== Human maternal plasma lipids at delivery compared with the first trimester (negative-mode LC-MS) ==

Plasma from the same cohort of pregnant women was sampled in the first trimester and on admission for labour and delivery, and lipids were profiled by untargeted reversed-phase LC-MS in negative ion mode. Late pregnancy is marked by insulin resistance, increased fat mobilisation and raised circulating lipids. FAHFAs are fatty-acid esters of hydroxy fatty acids, a lipid class linked to insulin sensitivity.

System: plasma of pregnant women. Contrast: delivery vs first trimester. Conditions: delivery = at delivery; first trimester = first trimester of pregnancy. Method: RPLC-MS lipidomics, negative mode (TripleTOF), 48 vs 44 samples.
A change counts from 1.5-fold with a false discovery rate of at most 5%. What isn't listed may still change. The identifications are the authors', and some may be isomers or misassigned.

Of 334 compounds compared, 39 were higher and 24 lower in “delivery” than in “first trimester”.

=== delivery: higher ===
* FAHFA 32:1	3.9×, 44/48 agree
* FAHFA 36:1	3.7×, 46/48 agree
* FAHFA 34:4	3.5×, 44/48 agree
* FAHFA 32:3	3.4×, 45/48 agree
* FAHFA 38:4	2.8×, 46/48 agree
* FAHFA 32:0	2.7×, 44/48 agree
* FAHFA 38:6	2.7×, 46/48 agree
* FAHFA 34:5	2.7×, 44/48 agree
* FA 20:1	2.7×, 46/48 agree
* FAHFA 31:0	2.6×, 44/48 agree
* PE 34:3	2.5×, 46/48 agree
* FAHFA 36:3	2.5×, 46/48 agree
* FA 18:1	2.4×, 45/48 agree
* FAHFA 35:2	2.3×, 41/48 agree
* FA 20:2	2.1×, 43/48 agree
* FA 22:2	2.1×, 44/48 agree
* FA 18:2	2×, 46/48 agree
* FAHFA 34:1	1.9×, 45/48 agree
* FAHFA 36:4	1.9×, 44/48 agree
* FAHFA 36:2	1.9×, 44/48 agree
* PE 38:7	1.9×, 44/48 agree
* PE 33:2	1.8×, 46/48 agree
* PE 34:2	1.8×, 47/48 agree
* PE 37:6	1.8×, 46/48 agree
* Cer 36:0;O2	1.7×, 44/48 agree
* FAHFA 40:4	1.7×, 42/48 agree
* PE 36:6	1.7×, 42/48 agree
* PE 36:1	1.6×, 45/48 agree
* FA 22:3	1.6×, 43/48 agree
* PE 34:1	1.6×, 44/48 agree
* FA 22:1	1.6×, 44/48 agree
* PE 36:5	1.6×, 40/48 agree
* FAHFA 35:0	1.6×, 44/48 agree
* PE 32:2	1.6×, 37/48 agree
* Cer 51:3;O2	1.6×, 36/48 agree
* PE 38:6	1.6×, 45/48 agree
* PE 40:7	1.6×, 45/48 agree
* PS 36:1	1.5×, 44/48 agree
* PE 40:5	1.5×, 42/48 agree

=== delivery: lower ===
* LPC 20:5	3.1×, 45/48 agree
* LPC 18:2	2.7×, 48/48 agree
* LPC 18:3	2.5×, 46/48 agree
* LPC 18:0	2.2×, 46/48 agree
* LPE 20:3	2.1×, 46/48 agree
* LPE 18:2	2.1×, 45/48 agree
* LPC 20:4	2.1×, 46/48 agree
* LPC 20:3	2×, 47/48 agree
* LPC 18:1	2×, 46/48 agree
* LPC 20:2	2×, 46/48 agree
* LPC 20:0	2×, 41/48 agree
* LPE 20:4	1.9×, 47/48 agree
* LPC 14:0	1.9×, 39/48 agree
* LPC 20:1	1.9×, 42/48 agree
* LPC 15:0	1.8×, 46/48 agree
* LPC 22:5	1.8×, 46/48 agree
* LPC 17:1	1.7×, 44/48 agree
* PE P-37:4	1.7×, 47/48 agree
* LPC 22:6	1.7×, 43/48 agree
* LPC 16:1	1.6×, 45/48 agree
* LPC 22:4	1.6×, 39/48 agree
* LPC 16:0	1.6×, 43/48 agree
* LPC 22:0	1.5×, 35/48 agree
* LPE 22:6	1.5×, 41/48 agree

Free fatty acids and many FAHFA species are higher at delivery, and several diacyl PE species also rise. Most lysophosphatidylcholines and several lysophosphatidylethanolamines are lower at delivery, a decline in plasma LPC reported in late pregnancy. The delivery sample was drawn at admission for labour, so lipolysis driven by labour stress or fasting may contribute to the rise in free fatty acids.